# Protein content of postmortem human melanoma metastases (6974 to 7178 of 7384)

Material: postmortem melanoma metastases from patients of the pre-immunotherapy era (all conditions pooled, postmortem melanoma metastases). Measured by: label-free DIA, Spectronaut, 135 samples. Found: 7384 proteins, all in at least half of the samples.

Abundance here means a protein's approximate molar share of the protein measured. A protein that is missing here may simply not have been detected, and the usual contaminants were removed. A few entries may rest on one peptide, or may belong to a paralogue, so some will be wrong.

FBXO38 (F-box only protein 38) [Q6PIJ6]: 7 ppm, detected in 92 of 135; IFT122 (Intraflagellar transport protein 122 homolog) [Q9HBG6]: 7 ppm, detected in 85 of 135; ZNF768 (Zinc finger protein 768) [Q9H5H4]: 7 ppm, detected in 82 of 135; DDX51 (ATP-dependent RNA helicase DDX51) [Q8N8A6]: 7 ppm, detected in 101 of 135; GIMAP7 (GTPase IMAP family member 7) [Q8NHV1]: 6.9 ppm, detected in 75 of 135; TEP1 (Telomerase protein component 1) [Q99973]: 6.9 ppm, detected in 86 of 135; PSME3IP1 (PSME3-interacting protein) [Q9GZU8]: 6.9 ppm, detected in 88 of 135; SLC35C1 (GDP-fucose transporter 1) [Q96A29]: 6.9 ppm, detected in 74 of 135; GRAMD1A (Protein Aster-A) [Q96CP6]: 6.9 ppm, detected in 87 of 135; GPT (Alanine aminotransferase 1) [P24298]: 6.9 ppm, detected in 70 of 135; ARHGAP9 (Rho GTPase-activating protein 9) [Q9BRR9]: 6.9 ppm, detected in 89 of 135; USP28 (Ubiquitin carboxyl-terminal hydrolase 28) [Q96RU2]: 6.9 ppm, detected in 98 of 135; PPP2R2D (Serine/threonine-protein phosphatase 2A 55 kDa regulatory subunit B delta isoform) [Q66LE6]: 6.9 ppm, detected in 72 of 135; GINS3 (DNA replication complex GINS protein PSF3) [Q9BRX5]: 6.9 ppm, detected in 101 of 135; ITM2C (Integral membrane protein 2C) [Q9NQX7]: 6.9 ppm, detected in 72 of 135; ACTR5 (Actin-related protein 5) [Q9H9F9]: 6.9 ppm, detected in 98 of 135; LILRB5 (Leukocyte immunoglobulin-like receptor subfamily B member 5) [O75023]: 6.9 ppm, detected in 72 of 135; RAD1 (Cell cycle checkpoint protein RAD1) [O60671]: 6.9 ppm, detected in 89 of 135; TTC33 (Tetratricopeptide repeat protein 33) [Q6PID6]: 6.9 ppm, detected in 87 of 135.
DHX32 (Putative pre-mRNA-splicing factor ATP-dependent RNA helicase DHX32) [Q7L7V1]: 6.9 ppm, detected in 98 of 135; UBE2S (Ubiquitin-conjugating enzyme E2 S) [Q16763]: 6.9 ppm, detected in 68 of 135; SEPTIN3 (Neuronal-specific septin-3) [Q9UH03]: 6.8 ppm, detected in 74 of 135; FGL1 (Fibrinogen-like protein 1) [Q08830]: 6.8 ppm, detected in 73 of 135; AATK (Serine/threonine-protein kinase LMTK1) [Q6ZMQ8]: 6.8 ppm, detected in 78 of 135; ATAT1 (Alpha-tubulin N-acetyltransferase 1) [Q5SQI0]: 6.8 ppm, detected in 90 of 135; TNIP1 (TNFAIP3-interacting protein 1) [Q15025]: 6.8 ppm, detected in 80 of 135; PLEKHA4 (Pleckstrin homology domain-containing family A member 4) [Q9H4M7]: 6.8 ppm, detected in 69 of 135; MTG2 (Mitochondrial ribosome-associated GTPase 2) [Q9H4K7]: 6.8 ppm, detected in 73 of 135; LPIN2 (Phosphatidate phosphatase LPIN2) [Q92539]: 6.8 ppm, detected in 98 of 135; TACC3 (Transforming acidic coiled-coil-containing protein 3) [Q9Y6A5]: 6.8 ppm, detected in 97 of 135; SFXN2 (Sideroflexin-2) [Q96NB2]: 6.8 ppm, detected in 92 of 135; ANKH (Mineralization regulator ANKH) [Q9HCJ1]: 6.8 ppm, detected in 76 of 135; GEMIN7 (Gem-associated protein 7) [Q9H840]: 6.8 ppm, detected in 79 of 135; NSMAF (Protein FAN) [Q92636]: 6.8 ppm, detected in 101 of 135; TTC21B (Tetratricopeptide repeat protein 21B) [Q7Z4L5]: 6.8 ppm, detected in 74 of 135; SAMD4A (Protein Smaug homolog 1) [Q9UPU9]: 6.8 ppm, detected in 75 of 135; RPS6KB2 (Ribosomal protein S6 kinase beta-2) [Q9UBS0]: 6.8 ppm, detected in 69 of 135; WDSUB1 (WD repeat, SAM and U-box domain-containing protein 1) [Q8N9V3]: 6.8 ppm, detected in 118 of 135.
SLC25A44 (Solute carrier family 25 member 44) [Q96H78]: 6.7 ppm, detected in 75 of 135; UBXN8 (UBX domain-containing protein 8) [O00124]: 6.7 ppm, detected in 83 of 135; CYP24A1 (1,25-dihydroxyvitamin D(3) 24-hydroxylase, mitochondrial) [Q07973]: 6.7 ppm, detected in 90 of 135; MTFMT (Methionyl-tRNA formyltransferase, mitochondrial) [Q96DP5]: 6.7 ppm, detected in 72 of 135; EP400 (E1A-binding protein p400) [Q96L91]: 6.7 ppm, detected in 98 of 135; APTX (Aprataxin) [Q7Z2E3]: 6.7 ppm, detected in 88 of 135; RIT1 (GTP-binding protein Rit1) [Q92963]: 6.7 ppm, detected in 108 of 135; TBC1D8B (TBC1 domain family member 8B) [Q0IIM8]: 6.7 ppm, detected in 107 of 135; HMBOX1 (Homeobox-containing protein 1) [Q6NT76]: 6.7 ppm, detected in 76 of 135; GNL3L (Guanine nucleotide-binding protein-like 3-like protein) [Q9NVN8]: 6.7 ppm, detected in 93 of 135; LPAR1 (Lysophosphatidic acid receptor 1) [Q92633]: 6.7 ppm, detected in 83 of 135; STX11 (Syntaxin-11) [O75558]: 6.7 ppm, detected in 85 of 135; LILRB2 (Leukocyte immunoglobulin-like receptor subfamily B member 2) [Q8N423]: 6.6 ppm, detected in 69 of 135; UBASH3B (Ubiquitin-associated and SH3 domain-containing protein B) [Q8TF42]: 6.6 ppm, detected in 87 of 135; PINX1 (PIN2/TERF1-interacting telomerase inhibitor 1) [Q96BK5]: 6.6 ppm, detected in 69 of 135; BCAR3 (Breast cancer anti-estrogen resistance protein 3) [O75815]: 6.6 ppm, detected in 69 of 135; DSN1 (Kinetochore-associated protein DSN1 homolog) [Q9H410]: 6.6 ppm, detected in 81 of 135; APBB2 (Amyloid beta precursor protein binding family B member 2) [Q92870]: 6.6 ppm, detected in 72 of 135; UIMC1 (BRCA1-A complex subunit RAP80) [Q96RL1]: 6.6 ppm, detected in 84 of 135.
ZNG1A (Zinc-regulated GTPase metalloprotein activator 1A) [Q9BRT8]: 6.6 ppm, detected in 79 of 135; FAM76B (Protein FAM76B) [Q5HYJ3]: 6.6 ppm, detected in 85 of 135; COA1 (Cytochrome c oxidase assembly factor 1 homolog) [Q9GZY4]: 6.6 ppm, detected in 78 of 135; MTIF3 (Translation initiation factor IF-3, mitochondrial) [Q9H2K0]: 6.6 ppm, detected in 91 of 135; ENDOG (Endonuclease G, mitochondrial) [Q14249]: 6.6 ppm, detected in 106 of 135; PMS2 (Mismatch repair endonuclease PMS2) [P54278]: 6.6 ppm, detected in 83 of 135; DGCR8 (Microprocessor complex subunit DGCR8) [Q8WYQ5]: 6.6 ppm, detected in 79 of 135; FAM98C (Protein FAM98C) [Q17RN3]: 6.6 ppm, detected in 93 of 135; NSD3 (Histone-lysine N-methyltransferase NSD3) [Q9BZ95]: 6.5 ppm, detected in 99 of 135; RANBP6 (Ran-binding protein 6) [O60518]: 6.5 ppm, detected in 99 of 135; BRMS1L (Breast cancer metastasis-suppressor 1-like protein) [Q5PSV4]: 6.5 ppm, detected in 72 of 135; ANAPC16 (Anaphase-promoting complex subunit 16) [Q96DE5]: 6.5 ppm, detected in 73 of 135; ARL5A (ADP-ribosylation factor-like protein 5A) [Q9Y689]: 6.5 ppm, detected in 85 of 135; AP5S1 (AP-5 complex subunit sigma-1) [Q9NUS5]: 6.5 ppm, detected in 83 of 135; AFG2B (ATPase family gene 2 protein homolog B) [Q9BVQ7]: 6.5 ppm, detected in 101 of 135; HSP90AA5P (Putative heat shock protein HSP 90-alpha A5) [Q58FG0]: 6.5 ppm, detected in 132 of 135; LDB1 (LIM domain-binding protein 1) [Q86U70]: 6.5 ppm, detected in 77 of 135; SLC20A2 (Sodium-dependent phosphate transporter 2) [Q08357]: 6.5 ppm, detected in 74 of 135; SOWAHC (Ankyrin repeat domain-containing protein SOWAHC) [Q53LP3]: 6.5 ppm, detected in 96 of 135.
KDM3A (Lysine-specific demethylase 3A) [Q9Y4C1]: 6.5 ppm, detected in 73 of 135; CERS5 (Ceramide synthase 5) [Q8N5B7]: 6.5 ppm, detected in 74 of 135; LDB3 (LIM domain-binding protein 3) [O75112]: 6.5 ppm, detected in 75 of 135; LHX1/LHX5 (LIM/homeobox protein Lhx1) [P48742]: 6.4 ppm, detected in 69 of 135; NCOA3 (Nuclear receptor coactivator 3) [Q9Y6Q9]: 6.4 ppm, detected in 89 of 135; AADAC (Arylacetamide deacetylase) [P22760]: 6.4 ppm, detected in 70 of 135; C1orf52 (UPF0690 protein C1orf52) [Q8N6N3]: 6.4 ppm, detected in 80 of 135; TRIM11 (E3 ubiquitin-protein ligase TRIM11) [Q96F44]: 6.4 ppm, detected in 68 of 135; BMPR1B (Bone morphogenetic protein receptor type-1B) [O00238]: 6.4 ppm, detected in 103 of 135; TXNL4B (Thioredoxin-like protein 4B) [Q9NX01]: 6.4 ppm, detected in 71 of 135; NAB1 (NGFI-A-binding protein 1) [Q13506]: 6.4 ppm, detected in 71 of 135; C9orf40 (Uncharacterized protein C9orf40) [Q8IXQ3]: 6.4 ppm, detected in 81 of 135; LCAT (Phosphatidylcholine-sterol acyltransferase) [P04180]: 6.4 ppm, detected in 74 of 135; CIC (Protein capicua homolog) [Q96RK0]: 6.4 ppm, detected in 80 of 135; LRRC8D (Volume-regulated anion channel subunit LRRC8D) [Q7L1W4]: 6.4 ppm, detected in 89 of 135; CPEB4 (Cytoplasmic polyadenylation element-binding protein 4) [Q17RY0]: 6.4 ppm, detected in 95 of 135; CTIF (CBP80/20-dependent translation initiation factor) [O43310]: 6.4 ppm, detected in 82 of 135; POLK (DNA polymerase kappa) [Q9UBT6]: 6.3 ppm, detected in 123 of 135; GPC6 (Glypican-6) [Q9Y625]: 6.3 ppm, detected in 86 of 135.
HERPUD1 (Homocysteine-responsive endoplasmic reticulum-resident ubiquitin-like domain member 1 protein) [Q15011]: 6.3 ppm, detected in 91 of 135; PDZD8 (PDZ domain-containing protein 8) [Q8NEN9]: 6.3 ppm, detected in 94 of 135; ESAM (Endothelial cell-selective adhesion molecule) [Q96AP7]: 6.3 ppm, detected in 74 of 135; UCK1 (Uridine-cytidine kinase 1) [Q9HA47]: 6.3 ppm, detected in 93 of 135; WDTC1 (WD and tetratricopeptide repeats protein 1) [Q8N5D0]: 6.3 ppm, detected in 90 of 135; ZNF592 (Zinc finger protein 592) [Q92610]: 6.3 ppm, detected in 82 of 135; PSEN2 (Presenilin-2) [P49810]: 6.3 ppm, detected in 90 of 135; HDAC4 (Histone deacetylase 4) [P56524]: 6.3 ppm, detected in 114 of 135; GLT8D1 (Glycosyltransferase 8 domain-containing protein 1) [Q68CQ7]: 6.3 ppm, detected in 92 of 135; MICU1 (Calcium uptake protein 1, mitochondrial) [Q9BPX6]: 6.2 ppm, detected in 87 of 135; MERTK (Tyrosine-protein kinase Mer) [Q12866]: 6.2 ppm, detected in 100 of 135; RBM47 (RNA-binding protein 47) [A0AV96]: 6.2 ppm, detected in 79 of 135; SSH1 (Protein phosphatase Slingshot homolog 1) [Q8WYL5]: 6.2 ppm, detected in 82 of 135; YAF2 (YY1-associated factor 2) [Q8IY57]: 6.2 ppm, detected in 100 of 135; ARRDC1 (Arrestin domain-containing protein 1) [Q8N5I2]: 6.2 ppm, detected in 85 of 135; PSTPIP2 (Proline-serine-threonine phosphatase-interacting protein 2) [Q9H939]: 6.2 ppm, detected in 91 of 135; PYGO2 (Pygopus homolog 2) [Q9BRQ0]: 6.2 ppm, detected in 77 of 135; PRAG1 (Inactive tyrosine-protein kinase PRAG1) [Q86YV5]: 6.2 ppm, detected in 83 of 135; TEFM (Transcription elongation factor, mitochondrial) [Q96QE5]: 6.2 ppm, detected in 72 of 135.
SNX21 (Sorting nexin-21) [Q969T3]: 6.2 ppm, detected in 107 of 135; PKP4 (Plakophilin-4) [Q99569]: 6.2 ppm, detected in 102 of 135; TNFRSF10B (Tumor necrosis factor receptor superfamily member 10B) [O14763]: 6.2 ppm, detected in 78 of 135; CHEK2 (Serine/threonine-protein kinase Chk2) [O96017]: 6.2 ppm, detected in 82 of 135; METTL5 (rRNA N(6)-adenosine-methyltransferase METTL5) [Q9NRN9]: 6.2 ppm, detected in 90 of 135; SOX5 (Transcription factor SOX-5) [P35711]: 6.1 ppm, detected in 68 of 135; ELP5 (Elongator complex protein 5) [Q8TE02]: 6.1 ppm, detected in 80 of 135; TOPBP1 (DNA topoisomerase 2-binding protein 1) [Q92547]: 6.1 ppm, detected in 78 of 135; ZNF281 (Zinc finger protein 281) [Q9Y2X9]: 6.1 ppm, detected in 74 of 135; PITPNC1 (Cytoplasmic phosphatidylinositol transfer protein 1) [Q9UKF7]: 6.1 ppm, detected in 80 of 135; AP4E1 (AP-4 complex subunit epsilon-1) [Q9UPM8]: 6.1 ppm, detected in 81 of 135; YJU2 (Splicing factor YJU2) [Q9BW85]: 6.1 ppm, detected in 107 of 135; FERRY3 (Ferry endosomal RAB5 effector complex subunit 3) [Q9NQ89]: 6.1 ppm, detected in 77 of 135; GRB10 (Growth factor receptor-bound protein 10) [Q13322]: 6.1 ppm, detected in 81 of 135; MIS12 (Protein MIS12 homolog) [Q9H081]: 6 ppm, detected in 68 of 135; UBR3 (E3 ubiquitin-protein ligase UBR3) [Q6ZT12]: 6 ppm, detected in 111 of 135; RFX5 (DNA-binding protein RFX5) [P48382]: 6 ppm, detected in 98 of 135; SHBG (Sex hormone-binding globulin) [P04278]: 6 ppm, detected in 84 of 135; CERS4 (Ceramide synthase 4) [Q9HA82]: 6 ppm, detected in 68 of 135.
SRCAP (Helicase SRCAP) [Q6ZRS2]: 6 ppm, detected in 106 of 135; ADAMTSL4 (ADAMTS-like protein 4) [Q6UY14]: 6 ppm, detected in 83 of 135; PITPNM1 (Membrane-associated phosphatidylinositol transfer protein 1) [O00562]: 6 ppm, detected in 90 of 135; MTFR2 (Mitochondrial fission regulator 2) [Q6P444]: 6 ppm, detected in 76 of 135; FCN2 (Ficolin-2) [Q15485]: 6 ppm, detected in 89 of 135; CLASRP (CLK4-associating serine/arginine rich protein) [Q8N2M8]: 6 ppm, detected in 75 of 135; RHOJ (Rho-related GTP-binding protein RhoJ) [Q9H4E5]: 5.9 ppm, detected in 90 of 135; TOP3A (DNA topoisomerase 3-alpha) [Q13472]: 5.9 ppm, detected in 71 of 135; NRDE2 (Nuclear exosome regulator NRDE2) [Q9H7Z3]: 5.9 ppm, detected in 88 of 135; MED12 (Mediator of RNA polymerase II transcription subunit 12) [Q93074]: 5.9 ppm, detected in 114 of 135; MGRN1 (E3 ubiquitin-protein ligase MGRN1) [O60291]: 5.9 ppm, detected in 91 of 135; DAPK1 (Death-associated protein kinase 1) [P53355]: 5.9 ppm, detected in 98 of 135; TNIK (TRAF2 and NCK-interacting protein kinase) [Q9UKE5]: 5.9 ppm, detected in 76 of 135; SLC35A2 (UDP-galactose translocator) [P78381]: 5.9 ppm, detected in 77 of 135; PLCL1 (Inactive phospholipase C-like protein 1) [Q15111]: 5.9 ppm, detected in 70 of 135; MED10 (Mediator of RNA polymerase II transcription subunit 10) [Q9BTT4]: 5.9 ppm, detected in 79 of 135; FEZ2 (Fasciculation and elongation protein zeta-2) [Q9UHY8]: 5.8 ppm, detected in 73 of 135; SPPL2B (Signal peptide peptidase-like 2B) [Q8TCT7]: 5.8 ppm, detected in 107 of 135; ING1 (Inhibitor of growth protein 1) [Q9UK53]: 5.8 ppm, detected in 104 of 135.
GRAMD2B (GRAM domain-containing protein 2B) [Q96HH9]: 5.8 ppm, detected in 76 of 135; ABL1 (Tyrosine-protein kinase ABL1) [P00519]: 5.8 ppm, detected in 94 of 135; SELENON (Selenoprotein N) [Q9NZV5]: 5.8 ppm, detected in 83 of 135; MAP2K7 (Dual specificity mitogen-activated protein kinase kinase 7) [O14733]: 5.8 ppm, detected in 79 of 135; FANCI (Fanconi anemia group I protein) [Q9NVI1]: 5.8 ppm, detected in 89 of 135; NEIL2 (Endonuclease 8-like 2) [Q969S2]: 5.8 ppm, detected in 75 of 135; SMDT1 (Essential MCU regulator, mitochondrial) [Q9H4I9]: 5.8 ppm, detected in 111 of 135; PHLDA1 (Pleckstrin homology-like domain family A member 1) [Q8WV24]: 5.8 ppm, detected in 70 of 135; ELP4 (Elongator complex protein 4) [Q96EB1]: 5.8 ppm, detected in 81 of 135; ICAM3 (Intercellular adhesion molecule 3) [P32942]: 5.7 ppm, detected in 78 of 135; TMEM219 (Insulin-like growth factor-binding protein 3 receptor) [Q86XT9]: 5.7 ppm, detected in 92 of 135; PHACTR4 (Phosphatase and actin regulator 4) [Q8IZ21]: 5.7 ppm, detected in 119 of 135; CMTM7 (CKLF-like MARVEL transmembrane domain-containing protein 7) [Q96FZ5]: 5.7 ppm, detected in 71 of 135; RIC1 (Guanine nucleotide exchange factor subunit RIC1) [Q4ADV7]: 5.7 ppm, detected in 80 of 135; KCTD3 (BTB/POZ domain-containing protein KCTD3) [Q9Y597]: 5.7 ppm, detected in 71 of 135; MVB12B (Multivesicular body subunit 12B) [Q9H7P6]: 5.7 ppm, detected in 91 of 135; URGCP (Up-regulator of cell proliferation) [Q8TCY9]: 5.7 ppm, detected in 90 of 135; DDX28 (Probable ATP-dependent RNA helicase DDX28) [Q9NUL7]: 5.6 ppm, detected in 80 of 135; ARHGAP21 (Rho GTPase-activating protein 21) [Q5T5U3]: 5.6 ppm, detected in 91 of 135.
XXYLT1 (Xyloside xylosyltransferase 1) [Q8NBI6]: 5.6 ppm, detected in 80 of 135; RFTN2 (Raftlin-2) [Q52LD8]: 5.6 ppm, detected in 72 of 135; AP4B1 (AP-4 complex subunit beta-1) [Q9Y6B7]: 5.6 ppm, detected in 99 of 135; IFT140 (Intraflagellar transport protein 140 homolog) [Q96RY7]: 5.6 ppm, detected in 81 of 135; DHX33 (ATP-dependent RNA helicase DHX33) [Q9H6R0]: 5.6 ppm, detected in 81 of 135; PALD1 (Paladin) [Q9ULE6]: 5.6 ppm, detected in 82 of 135; DPH6 (Diphthine--ammonia ligase) [Q7L8W6]: 5.6 ppm, detected in 81 of 135; BNIP3 (BCL2/adenovirus E1B 19 kDa protein-interacting protein 3) [Q12983]: 5.6 ppm, detected in 75 of 135; IL6ST (Interleukin-6 receptor subunit beta) [P40189]: 5.6 ppm, detected in 81 of 135; POM121 (Nuclear envelope pore membrane protein POM 121) [Q96HA1]: 5.6 ppm, detected in 83 of 135; BRD1 (Bromodomain-containing protein 1) [O95696]: 5.6 ppm, detected in 93 of 135; PICK1 (PRKCA-binding protein) [Q9NRD5]: 5.6 ppm, detected in 73 of 135; ERCC5 (DNA excision repair protein ERCC-5) [P28715]: 5.6 ppm, detected in 94 of 135; TXNIP (Thioredoxin-interacting protein) [Q9H3M7]: 5.5 ppm, detected in 78 of 135; CRTC3 (CREB-regulated transcription coactivator 3) [Q6UUV7]: 5.5 ppm, detected in 80 of 135; DHX40 (Probable ATP-dependent RNA helicase DHX40) [Q8IX18]: 5.5 ppm, detected in 88 of 135; WDR19 (WD repeat-containing protein 19) [Q8NEZ3]: 5.5 ppm, detected in 77 of 135; TXNDC11 (Thioredoxin domain-containing protein 11) [Q6PKC3]: 5.5 ppm, detected in 78 of 135; C1orf174 (UPF0688 protein C1orf174) [Q8IYL3]: 5.5 ppm, detected in 81 of 135.
GAB2 (GRB2-associated-binding protein 2) [Q9UQC2]: 5.5 ppm, detected in 87 of 135; SCD5 (Stearoyl-CoA desaturase 5) [Q86SK9]: 5.5 ppm, detected in 68 of 135; KAT8 (Histone acetyltransferase KAT8) [Q9H7Z6]: 5.5 ppm, detected in 75 of 135; CWC25 (Pre-mRNA-splicing factor CWC25 homolog) [Q9NXE8]: 5.5 ppm, detected in 82 of 135; ST7 (Suppressor of tumorigenicity 7 protein) [Q9NRC1]: 5.5 ppm, detected in 82 of 135; RACGAP1 (Rac GTPase-activating protein 1) [Q9H0H5]: 5.5 ppm, detected in 68 of 135; DDR2 (Discoidin domain-containing receptor 2) [Q16832]: 5.4 ppm, detected in 83 of 135; REPIN1 (DNA-binding protein REPIN1) [Q9BWE0]: 5.4 ppm, detected in 115 of 135; USP32 (Ubiquitin carboxyl-terminal hydrolase 32) [Q8NFA0]: 5.4 ppm, detected in 115 of 135; ITGA9 (Integrin alpha-9) [Q13797]: 5.4 ppm, detected in 77 of 135; ISG20 (Interferon-stimulated gene 20 kDa protein) [Q96AZ6]: 5.4 ppm, detected in 84 of 135; ZNF264 (Zinc finger protein 264) [O43296]: 5.4 ppm, detected in 74 of 135; RBM7 (RNA-binding protein 7) [Q9Y580]: 5.4 ppm, detected in 105 of 135; NAA40 (N-alpha-acetyltransferase 40) [Q86UY6]: 5.4 ppm, detected in 89 of 135; SAP30L (Histone deacetylase complex subunit SAP30L) [Q9HAJ7]: 5.4 ppm, detected in 71 of 135.